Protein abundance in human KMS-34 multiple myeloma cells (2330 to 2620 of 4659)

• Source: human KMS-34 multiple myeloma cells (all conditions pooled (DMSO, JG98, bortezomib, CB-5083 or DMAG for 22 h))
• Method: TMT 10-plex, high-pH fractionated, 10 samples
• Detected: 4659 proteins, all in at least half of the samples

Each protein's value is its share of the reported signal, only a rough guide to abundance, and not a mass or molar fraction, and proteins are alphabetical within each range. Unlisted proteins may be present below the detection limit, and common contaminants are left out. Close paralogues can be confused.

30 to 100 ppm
gene	protein id	protein
AARSD1	Q9BTE6	Alanyl-tRNA editing protein Aarsd1
ABHD14B	Q96IU4	Putative protein-lysine deacylase ABHD14B
ABT1	Q9ULW3	Activator of basal transcription 1
ADPGK	Q9BRR6	ADP-dependent glucokinase
ADPRS	Q9NX46	ADP-ribosylhydrolase ARH3
AFG2B	Q9BVQ7	ATPase family gene 2 protein homolog B
AKR7A2	O43488	Aflatoxin B1 aldehyde reductase member 2
ANKLE2	Q86XL3	Ankyrin repeat and LEM domain-containing protein 2
AP1G1	O43747	AP-1 complex subunit gamma-1
ARAF	P10398	Serine/threonine-protein kinase A-Raf
ARFGEF2	Q9Y6D5	Brefeldin A-inhibited guanine nucleotide-exchange protein 2
ARFIP1	P53367	Arfaptin-1
ARID3A	Q99856	AT-rich interactive domain-containing protein 3A
ARL6IP4	Q66PJ3	ADP-ribosylation factor-like protein 6-interacting protein 4
ASMTL	O95671	Probable bifunctional dTTP/UTP pyrophosphatase/methyltransferase protein
ATF1	P18846	Cyclic AMP-dependent transcription factor ATF-1
ATF3	P18847	Cyclic AMP-dependent transcription factor ATF-3
ATF7IP	Q6VMQ6	Activating transcription factor 7-interacting protein 1
ATP2A3	Q93084	Sarcoplasmic/endoplasmic reticulum calcium ATPase 3
ATP2C1	P98194	Calcium-transporting ATPase type 2C member 1
ATPAF2	Q8N5M1	ATP synthase mitochondrial F1 complex assembly factor 2
BABAM1	Q9NWV8	BRISC and BRCA1-A complex member 1
BCAT2	O15382	Branched-chain-amino-acid aminotransferase, mitochondrial
BIRC6	Q9NR09	Dual E2 ubiquitin-conjugating enzyme/E3 ubiquitin-protein ligase BIRC6
BLOC1S1	P78537	Biogenesis of lysosome-related organelles complex 1 subunit 1
BLOC1S2	Q6QNY1	Biogenesis of lysosome-related organelles complex 1 subunit 2
BOLA3	Q53S33	BolA-like protein 3
C8orf82	Q6P1X6	UPF0598 protein C8orf82
CASP10	Q92851	Caspase-10
CASP7	P55210	Caspase-7
CAV1	Q03135	Caveolin-1
CBR4	Q8N4T8	3-oxoacyl-[acyl-carrier-protein] reductase
CCDC12	Q8WUD4	Coiled-coil domain-containing protein 12
CCDC93	Q567U6	Coiled-coil domain-containing protein 93
CD2BP2	O95400	CD2 antigen cytoplasmic tail-binding protein 2
CD99L2	Q8TCZ2	CD99 antigen-like protein 2
CFAP20	Q9Y6A4	Cilia- and flagella-associated protein 20
CHAC2	Q8WUX2	Glutathione-specific gamma-glutamylcyclotransferase 2
CHAMP1	Q96JM3	Chromosome alignment-maintaining phosphoprotein 1
CHCHD4	Q8N4Q1	Mitochondrial intermembrane space import and assembly protein 40
CHPF2	Q9P2E5	Chondroitin sulfate glucuronyltransferase
CIP2A	Q8TCG1	Protein CIP2A
CKS2	P33552	Cyclin-dependent kinases regulatory subunit 2
CLASP2	O75122	CLIP-associating protein 2
COA4	Q9NYJ1	Cytochrome c oxidase assembly factor 4 homolog, mitochondrial
COPG2	Q9UBF2	Coatomer subunit gamma-2
COPS5	Q92905	COP9 signalosome complex subunit 5
COX7A2	P14406	Cytochrome c oxidase subunit 7A2, mitochondrial
CPPED1	Q9BRF8	Serine/threonine-protein phosphatase CPPED1
CRK	P46108	Adapter molecule crk
CRLF3	Q8IUI8	Cytokine receptor-like factor 3
CRYZ	Q08257	Quinone oxidoreductase
CSNK2A2	P19784	Casein kinase II subunit alpha'
CSTF3	Q12996	Cleavage stimulation factor subunit 3
CTNNA1	P35221	Catenin alpha-1
CTR9	Q6PD62	RNA polymerase-associated protein CTR9 homolog
CTSA	P10619	Lysosomal protective protein
CUL2	Q13617	Cullin-2
CUX1	P39880	Homeobox protein cut-like 1
DCP1A	Q9NPI6	mRNA-decapping enzyme 1A
DCTN3	O75935	Dynactin subunit 3
DCTN4	Q9UJW0	Dynactin subunit 4
DCTPP1	Q9H773	dCTP pyrophosphatase 1
DDX31	Q9H8H2	ATP-dependent DNA helicase DDX31
DHODH	Q02127	Dihydroorotate dehydrogenase (quinone), mitochondrial
DHRS4	Q9BTZ2	Dehydrogenase/reductase SDR family member 4
DIS3	Q9Y2L1	Exosome complex exonuclease RRP44
DLG3	Q92796	Disks large homolog 3
DNAJB6	O75190	DnaJ homolog subfamily B member 6
DNAJC21	Q5F1R6	DnaJ homolog subfamily C member 21
DR1	Q01658	Protein Dr1
DUSP23	Q9BVJ7	Dual specificity protein phosphatase 23
ECHDC1	Q9NTX5	Ethylmalonyl-CoA decarboxylase
EDC3	Q96F86	Enhancer of mRNA-decapping protein 3
EED	O75530	Polycomb protein EED
EIF2B4	Q9UI10	Translation initiation factor eIF2B subunit delta
EIF4A2	Q14240	Eukaryotic initiation factor 4A-II
EMC4	Q5J8M3	ER membrane protein complex subunit 4
ENOPH1	Q9UHY7	Enolase-phosphatase E1
ESYT2	A0FGR8	Extended synaptotagmin-2
FAM91A1	Q658Y4	Protein FAM91A1
FERRY3	Q9NQ89	Ferry endosomal RAB5 effector complex subunit 3
FIP1L1	Q6UN15	Pre-mRNA 3'-end-processing factor FIP1
FLOT2	Q14254	Flotillin-2
FOXO3	O43524	Forkhead box protein O3
FTL	P02792	Ferritin light chain
FYN	P06241	Tyrosine-protein kinase Fyn
GAA	P10253	Lysosomal alpha-glucosidase
GABARAP	O95166	Gamma-aminobutyric acid receptor-associated protein
GALE	Q14376	UDP-glucose 4-epimerase
GAMT	Q14353	Guanidinoacetate N-methyltransferase
GBA1	P04062	Lysosomal acid glucosylceramidase
GCC2	Q8IWJ2	GRIP and coiled-coil domain-containing protein 2
GEMIN5	Q8TEQ6	Gem-associated protein 5
GGH	Q92820	Gamma-glutamyl hydrolase
GID8	Q9NWU2	Glucose-induced degradation protein 8 homolog
GLE1	Q53GS7	mRNA export factor GLE1
GMPPA	Q96IJ6	Mannose-1-phosphate guanylyltransferase regulatory subunit alpha
GOLGA4	Q13439	Golgin subfamily A member 4
GOLPH3L	Q9H4A5	Golgi phosphoprotein 3-like
GON7	Q9BXV9	EKC/KEOPS complex subunit GON7
GPR89B/GPR89A	P0CG08	Golgi pH regulator B
GPRIN3	Q6ZVF9	G protein-regulated inducer of neurite outgrowth 3
GSDMD	P57764	Gasdermin-D
GSK3A	P49840	Glycogen synthase kinase-3 alpha
GSN	P06396	Gelsolin
GTF2E1	P29083	General transcription factor IIE subunit 1
GTF2E2	P29084	Transcription initiation factor IIE subunit beta
GTF3C4	Q9UKN8	General transcription factor 3C polypeptide 4
GTF3C5	Q9Y5Q8	General transcription factor 3C polypeptide 5
HDDC3	Q8N4P3	Guanosine-3',5'-bis(diphosphate) 3'-pyrophosphohydrolase MESH1
HEBP2	Q9Y5Z4	Heme-binding protein 2
HIBADH	P31937	3-hydroxyisobutyrate dehydrogenase, mitochondrial
HMBS	P08397	Porphobilinogen deaminase
HOOK3	Q86VS8	Protein Hook homolog 3
HSBP1	O75506	Heat shock factor-binding protein 1
INPP4A	Q96PE3	Inositol polyphosphate-4-phosphatase type I A
INTS13	Q9NVM9	Integrator complex subunit 13
ISCA1	Q9BUE6	Iron-sulfur cluster assembly 1 homolog, mitochondrial
ITPA	Q9BY32	Inosine triphosphate pyrophosphatase
JMJD6	Q6NYC1	Bifunctional arginine demethylase and lysyl-hydroxylase JMJD6
KEAP1	Q14145	Kelch-like ECH-associated protein 1
KPNA6	O60684	Importin subunit alpha-7
LAS1L	Q9Y4W2	Ribosomal biogenesis protein LAS1L
LEMD2	Q8NC56	LEM domain-containing protein 2
LIME1	Q9H400	Lck-interacting transmembrane adapter 1
LRRC40	Q9H9A6	Leucine-rich repeat-containing protein 40
LSM8	O95777	U6 snRNA-associated Sm-like protein LSm8
LZIC	Q8WZA0	Protein LZIC
LZTFL1	Q9NQ48	Leucine zipper transcription factor-like protein 1
MAGED1	Q9Y5V3	Melanoma-associated antigen D1
MAGT1	Q9H0U3	Dolichyl-diphosphooligosaccharide--protein glycosyltransferase subunit MAGT1
MAN1A1	P33908	Mannosyl-oligosaccharide 1,2-alpha-mannosidase IA
MAP2	P11137	Microtubule-associated protein 2
MECP2	P51608	Methyl-CpG-binding protein 2
MED1	Q15648	Mediator of RNA polymerase II transcription subunit 1
MED4	Q9NPJ6	Mediator of RNA polymerase II transcription subunit 4
METTL1	Q9UBP6	tRNA (guanine-N(7)-)-methyltransferase
METTL2B	Q6P1Q9	tRNA N(3)-cytidine methyltransferase METTL2B
MICU1	Q9BPX6	Calcium uptake protein 1, mitochondrial
MKRN2	Q9H000	E3 ubiquitin-protein ligase makorin-2
MRPL16	Q9NX20	Large ribosomal subunit protein uL16m
MRPL17	Q9NRX2	Large ribosomal subunit protein bL17m
MRPL22	Q9NWU5	Large ribosomal subunit protein uL22m
MRPL27	Q9P0M9	Large ribosomal subunit protein bL27m
MRPL41	Q8IXM3	Large ribosomal subunit protein mL41
MRPL55	Q7Z7F7	Large ribosomal subunit protein mL55
MRPS16	Q9Y3D3	Small ribosomal subunit protein bS16m
MRPS26	Q9BYN8	Small ribosomal subunit protein mS26
MT-CO2	P00403	Cytochrome c oxidase subunit 2
MTRES1	Q9P0P8	Mitochondrial transcription rescue factor 1
MYCBP	Q99417	c-Myc-binding protein
MYL1/MYL3	P05976	Myosin light chain 1/3, skeletal muscle isoform
NDUFA4	O00483	Cytochrome c oxidase subunit NDUFA4
NDUFA6	P56556	NADH dehydrogenase [ubiquinone] 1 alpha subcomplex subunit 6
NDUFAF7	Q7L592	Protein arginine methyltransferase NDUFAF7, mitochondrial
NDUFB3	O43676	NADH dehydrogenase [ubiquinone] 1 beta subcomplex subunit 3
NDUFC2/NDUFC2-KCTD14	O95298	NADH dehydrogenase [ubiquinone] 1 subunit C2
NFATC2	Q13469	Nuclear factor of activated T-cells, cytoplasmic 2
NFIC	P08651	Nuclear factor 1 C-type
NIPSNAP2	O75323	Protein NipSnap homolog 2
NOA1	Q8NC60	Nitric oxide-associated protein 1
NOB1	Q9ULX3	RNA-binding protein NOB1
NRBP1	Q9UHY1	Nuclear receptor-binding protein
NSRP1	Q9H0G5	Nuclear speckle splicing regulatory protein 1
NT5C2	P49902	Cytosolic purine 5'-nucleotidase
NT5DC1	Q5TFE4	5'-nucleotidase domain-containing protein 1
NTMT1	Q9BV86	N-terminal Xaa-Pro-Lys N-methyltransferase 1
NTPCR	Q9BSD7	Cancer-related nucleoside-triphosphatase
NUDCD3	Q8IVD9	NudC domain-containing protein 3
NUDT9	Q9BW91	ADP-ribose pyrophosphatase, mitochondrial
NUP50	Q9UKX7	Nuclear pore complex protein Nup50
OGFR	Q9NZT2	Opioid growth factor receptor
P2RX4	Q99571	P2X purinoceptor 4
PACS1	Q6VY07	Phosphofurin acidic cluster sorting protein 1
PDCL3	Q9H2J4	Phosducin-like protein 3
PDXDC1	Q6P996	Pyridoxal-dependent decarboxylase domain-containing protein 1
PDXP	Q96GD0	Chronophin
PGLS	O95336	6-phosphogluconolactonase
PIH1D1	Q9NWS0	PIH1 domain-containing protein 1
PIK3C3	Q8NEB9	Phosphatidylinositol 3-kinase catalytic subunit type 3
PLOD2	O00469	Procollagen-lysine,2-oxoglutarate 5-dioxygenase 2
PNKP	Q96T60	Bifunctional polynucleotide phosphatase/kinase
PODXL	O00592	Podocalyxin
POGZ	Q7Z3K3	Pogo transposable element with ZNF domain
POLDIP2	Q9Y2S7	Polymerase delta-interacting protein 2
POLR2H	P52434	DNA-directed RNA polymerases I, II, and III subunit RPABC3
PPIE	Q9UNP9	Peptidyl-prolyl cis-trans isomerase E
PPP1R14B	Q96C90	Protein phosphatase 1 regulatory subunit 14B
PPP2R5E	Q16537	Serine/threonine-protein phosphatase 2A 56 kDa regulatory subunit epsilon isoform
PPP3R1	P63098	Calcineurin subunit B type 1
PPP4R2	Q9NY27	Serine/threonine-protein phosphatase 4 regulatory subunit 2
PPP4R3B	Q5MIZ7	Serine/threonine-protein phosphatase 4 regulatory subunit 3B
PRCC	Q92733	Proline-rich protein PRCC
PRKRA	O75569	Interferon-inducible double-stranded RNA-dependent protein kinase activator A
PRRC1	Q96M27	Protein PRRC1
PTCD3	Q96EY7	Small ribosomal subunit protein mS39
PTPN23	Q9H3S7	Tyrosine-protein phosphatase non-receptor type 23
PTRHD1	Q6GMV3	Putative peptidyl-tRNA hydrolase PTRHD1
PWP2	Q15269	Periodic tryptophan protein 2 homolog
QRICH1	Q2TAL8	Transcriptional regulator QRICH1
QSOX2	Q6ZRP7	Sulfhydryl oxidase 2
RAB3D	O95716	Ras-related protein Rab-3D
RAB3GAP1	Q15042	Rab3 GTPase-activating protein catalytic subunit
RABEP2	Q9H5N1	Rab GTPase-binding effector protein 2
RABGGTB	P53611	Geranylgeranyl transferase type-2 subunit beta
RASA2	Q15283	Ras GTPase-activating protein 2
RASSF5	Q8WWW0	Ras association domain-containing protein 5
RBBP5	Q15291	Retinoblastoma-binding protein 5
RBM4	Q9BWF3	RNA-binding protein 4
RBMS1/RBMS2	P29558	RNA-binding motif, single-stranded-interacting protein 1
RBX1	P62877	E3 ubiquitin-protein ligase RBX1
RCL1	Q9Y2P8	RNA 3'-terminal phosphate cyclase-like protein
RDH11	Q8TC12	Retinol dehydrogenase 11
RFC3	P40938	Replication factor C subunit 3
RFC5	P40937	Replication factor C subunit 5
RFX5	P48382	DNA-binding protein RFX5
RNF214	Q8ND24	RING finger protein 214
RNPEP	Q9H4A4	Aminopeptidase B
RPF2	Q9H7B2	Ribosome production factor 2 homolog
RPL26	P61254	Large ribosomal subunit protein uL24
RPL7L1	Q6DKI1	Ribosomal protein uL30-like
RPP30	P78346	Ribonuclease P protein subunit p30
RPRD2	Q5VT52	Regulation of nuclear pre-mRNA domain-containing protein 2
RSF1	Q96T23	Remodeling and spacing factor 1
RTN4	Q9NQC3	Reticulon-4
SAMD9L	Q8IVG5	Sterile alpha motif domain-containing protein 9-like
SCAF1	Q9H7N4	Splicing factor, arginine/serine-rich 19
SCRIB	Q14160	Protein scribble homolog
SDAD1	Q9NVU7	Protein SDA1 homolog
SDF2L1	Q9HCN8	Stromal cell-derived factor 2-like protein 1
SDF4	Q9BRK5	45 kDa calcium-binding protein
SDHAF2	Q9NX18	Succinate dehydrogenase assembly factor 2, mitochondrial
SEC11C	Q9BY50	Signal peptidase complex catalytic subunit SEC11C
SEC24A	O95486	Protein transport protein Sec24A
SEH1L	Q96EE3	Nucleoporin SEH1
SENP1	Q9P0U3	Sentrin-specific protease 1
SF3B4	Q15427	Splicing factor 3B subunit 4
SF3B5	Q9BWJ5	Splicing factor 3B subunit 5
SKIC8	Q9GZS3	Superkiller complex protein 8
SLC16A1	P53985	Monocarboxylate transporter 1
SLU7	O95391	Pre-mRNA-splicing factor SLU7
SMC5	Q8IY18	Structural maintenance of chromosomes protein 5
SNRNP27	Q8WVK2	U4/U6.U5 small nuclear ribonucleoprotein 27 kDa protein
SNRPF	P62306	Small nuclear ribonucleoprotein F
SPC24	Q8NBT2	Kinetochore protein Spc24
SSR3	Q9UNL2	Translocon-associated protein subunit gamma
STAT2	P52630	Signal transducer and activator of transcription 2
STAU1	O95793	Double-stranded RNA-binding protein Staufen homolog 1
STK39	Q9UEW8	STE20/SPS1-related proline-alanine-rich protein kinase
STRN	O43815	Striatin
STX12	Q86Y82	Syntaxin-12
TAP2	Q03519	Antigen peptide transporter 2
TBCE	Q15813	Tubulin-specific chaperone E
TBK1	Q9UHD2	Serine/threonine-protein kinase TBK1
TFIP11	Q9UBB9	Tuftelin-interacting protein 11
THOC7	Q6I9Y2	THO complex subunit 7
TIMM23/TIMM23B	O14925	Mitochondrial import inner membrane translocase subunit Tim23
TJAP1	Q5JTD0	Tight junction-associated protein 1
TLE3	Q04726	Transducin-like enhancer protein 3
TMEM65	Q6PI78	Transmembrane protein 65
TNRC6B	Q9UPQ9	Trinucleotide repeat-containing gene 6B protein
TOLLIP	Q9H0E2	Toll-interacting protein
TOMM6	Q96B49	Mitochondrial import receptor subunit TOM6 homolog
TRIM21	P19474	E3 ubiquitin-protein ligase TRIM21
TRIM47	Q96LD4	E3 ubiquitin-protein ligase TRIM47
TRNT1	Q96Q11	CCA tRNA nucleotidyltransferase 1, mitochondrial
TSPYL1	Q9H0U9	Testis-specific Y-encoded-like protein 1
TSTD1	Q8NFU3	Thiosulfate:glutathione sulfurtransferase
TUBA1C	Q9BQE3	Tubulin alpha-1C chain
TUT7	Q5VYS8	Terminal uridylyltransferase 7
TXLNG	Q9NUQ3	Gamma-taxilin
UBXN1	Q04323	UBX domain-containing protein 1
UBXN4	Q92575	UBX domain-containing protein 4
UFD1	Q92890	Ubiquitin recognition factor in ER-associated degradation protein 1
UGDH	O60701	UDP-glucose 6-dehydrogenase
UHRF1	Q96T88	E3 ubiquitin-protein ligase UHRF1
UHRF2	Q96PU4	E3 ubiquitin-protein ligase UHRF2
URB1	O60287	Nucleolar pre-ribosomal-associated protein 1
UTP23	Q9BRU9	rRNA-processing protein UTP23 homolog
VPS33A	Q96AX1	Vacuolar protein sorting-associated protein 33A
VTI1A	Q96AJ9	Vesicle transport through interaction with t-SNAREs homolog 1A
WAPL	Q7Z5K2	Wings apart-like protein homolog
WDR12	Q9GZL7	Ribosome biogenesis protein WDR12
XPO7	Q9UIA9	Exportin-7
XYLT1	Q86Y38	Xylosyltransferase 1
YBEY	P58557	Endoribonuclease YbeY
YEATS4	O95619	YEATS domain-containing protein 4
YIPF4	Q9BSR8	Protein YIPF4
YY1	P25490	Transcriptional repressor protein YY1
ZNF384	Q8TF68	Zinc finger protein 384